## Urinary metabolites of Swiss Webster mice mono-colonized with Citrobacter portucalensis

Germ-free adult male Swiss Webster mice were colonized with Citrobacter portucalensis, a facultatively anaerobic gut enterobacterium, and their urine was sampled nine days later. Metabolites were annotated by retention time and mass against a library of authentic standards, and isomers that cannot be separated are reported together.

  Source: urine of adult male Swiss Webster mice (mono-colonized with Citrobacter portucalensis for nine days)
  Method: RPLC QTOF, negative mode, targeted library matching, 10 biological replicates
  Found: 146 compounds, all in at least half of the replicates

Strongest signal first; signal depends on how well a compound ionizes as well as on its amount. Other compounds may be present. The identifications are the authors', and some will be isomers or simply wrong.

molecule	found in
Isovalerylglycine	10/10
Hexanoylglycine	10/10
Citric acid or Isocitric acid	10/10
Taurine	10/10
Ascorbic acid or Glucuronolactone	10/10
Arabinose	5/10
Phenylacetylglycine	5/10
Aconitic acid	10/10
Gluconic acid	10/10
Creatinine	5/10
Allantoin	10/10
Isethionic acid	10/10
2-Oxoglutaric acid	10/10
2-Hydroxyhippuric acid	10/10
Methylmaleic acid or Itaconic acid	5/10
Hippuric acid	5/10
Diacetyl	5/10
Pentose	5/10
N-Acetylglutamine	10/10
Homovanillic acid sulfate	10/10
Hydroxyglutaric acid or Citramalic acid	10/10
beta-Alanine	10/10
Indolelactic acid	10/10
3-(4-Hydroxyphenyl)pyruvic acid	10/10
N-Butyrylglycine	10/10
Uric acid	10/10
2,6-Dihydroxybenzoic acid	5/10
Pyroglutamic acid	10/10
N-Formylmethionine	5/10
Glucuronic acid	10/10
3,4-Dihydroxyphenylacetic acid or 3-Hydroxymandelic acid or 4-Hydroxymandelic acid or Vanillic acid	5/10
N-(2-Furoyl)glycine	10/10
1,6-Anhydroglucose	10/10
1,5-Anhydroglucitol	10/10
Kynurenic acid	5/10
Methyl beta-galactoside	5/10
Hydroxyadipic acid or 3-Hydroxy-3-methylglutaric acid	10/10
Quinic acid	5/10
Catechol	5/10
Xanthurenic acid	5/10
Creatine	10/10
Glycerol 2-phosphate	10/10
Rhamnose or Fucose	5/10
Fumaric acid or Maleic acid	5/10
3-Phenyllactic acid	5/10
Hexose	5/10
Indolepyruvic acid	10/10
N-Acetylasparagine	5/10
Arabitol or Xylitol	5/10
Malic acid	10/10
N-Acetylglutamic acid	10/10
N-Acetyllysine	10/10
Pantothenic acid	5/10
N-Acetylcysteine	5/10
Orotic acid	5/10
Cinnamoylglycine	10/10
Pyrogallol	10/10
Glutamic acid	5/10
Methylmalonic acid or Succinic acid	10/10
Galactitol or Mannitol	10/10
Galactaric acid or Saccharic acid	10/10
4-Guanidinobutanoic acid	5/10
Tiglylglycine	5/10
Guanidinoacetic acid	5/10
Thymine	5/10
Pipecolic acid	5/10
Maltotriose or Raffinose	10/10
Deoxyuridine	10/10
N-Acetylalanine	10/10
4-Acetamidobutanoic acid	10/10
4-Hydroxyphenylacetic acid	10/10
4-Aminobenzoic acid or Trigonelline	10/10
Suberic acid	10/10
Aminoisobutyric acid or 2-Aminobutyric acid or 3-Aminoisobutyric acid or Dimethylglycine	5/10
Ethylmalonic acid or Glutaric acid or Methylsuccinic acid	5/10
Imidazoleacetic acid	10/10
3,4-Dihydroxybenzoic acid or 3,5-Dihydroxybenzoic acid	10/10
1-Aminocyclopropane-1-carboxylic acid	10/10
Aspartic acid	10/10
Histidine	10/10
2-Hydroxyphenylacetic acid	5/10
6-Hydroxynicotinic acid	5/10
Uracil	5/10
2-Oxoadipic acid	10/10
Erythritol or Threitol	10/10
Vanillylmandelic acid	10/10
Carnosine	5/10
Methyladipic acid or Pimelic acid	10/10
Proline	5/10
Lactose	5/10
Chenodeoxycholic acid or Deoxycholic acid	5/10
Phosphoenolpyruvic acid	10/10
Stachyose	10/10
2,4-Dihydroxybutanoic acid	5/10
4-Hydroxybenzoic acid	5/10
Glutamine	5/10
3-Sulfinoalanine	5/10
Aspartyl-phenylalanine	5/10
Lactic acid	5/10
Phenylacetic acid	5/10
Levulinic acid	5/10
2-Phosphoglyceric acid	5/10
N-Acetylaspartic acid	5/10
N-Acetylmethionine	5/10
5-Hydroxymethyl-2-furancarboxylic acid	5/10
Hydroxyphenyllactic acid	5/10
Suberylglycine	10/10
N-Acetylglycine	5/10
3-Hydroxybenzyl alcohol	5/10
Thymidine	5/10
2-Hydroxybutyric acid or 3-Hydroxybutyric acid or 3-Hydroxyisobutyric acid	5/10
Cysteinylglycine	5/10
Syringic acid	5/10
Nicotinamide	5/10
Disaccharide	5/10
Tryptophan	5/10
Decanoic acid	5/10
Glycerophosphocholine	5/10
3,4-Dihydroxymandelic acid	5/10
8-Hydroxyquinoline or Indole-3-carboxaldehyde	5/10
Cystathionine	10/10
2-Hydroxy-3-methylpentanoic acid or 2-Hydroxy-4-methylpentanoic acid	5/10
Phenylacetylglutamine	5/10
2',3'-Cyclic AMP	5/10
Allothreonine or Homoserine	5/10
Homocysteine	10/10
Octanoylglycine	5/10
Glucosamine 6-phosphate	10/10
4-Ethyloctanoic acid	5/10
Phosphoethanolamine	5/10
5-Hydroxyindole	5/10
alpha-Arbutin	5/10
Ophthalmic acid	5/10
Serine	5/10
Vanillin	5/10
4-Hydroxycyclohexanecarboxylic acid	5/10
N-Acetylglucosamine	5/10
3-(2-Hydroxyphenyl)propanoic acid	5/10
Cysteine	5/10
cAMP	5/10
Taurocholic acid	5/10
O-Succinylhomoserine	5/10
AICAR	5/10
Creatine phosphate	5/10
Glucosamine 6-sulfate	5/10
Methyl vanillate	5/10